Title: Pseudomonas aeruginosa anmK (Anhydro-N-acetylmuramic acid kinase) [Q9I5Q5]

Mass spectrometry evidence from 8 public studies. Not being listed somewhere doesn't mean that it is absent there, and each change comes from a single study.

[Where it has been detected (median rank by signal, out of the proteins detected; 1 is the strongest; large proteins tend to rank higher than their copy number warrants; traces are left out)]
- cultured cells [rank 2100 of 3500 (8 studies, middle half 1700 to 2200)]
- cultured cells (Pseudomonas aeruginosa with Pseudomonas phage phiKZ) [rank 2300 of 3300 (1 study)]

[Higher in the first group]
- Pseudomonas aeruginosa UCBPP-PA14 cells in MOPS minimal medium; nutrient-replete growth vs 48 h nitrogen starvation: 2.2× (n=4)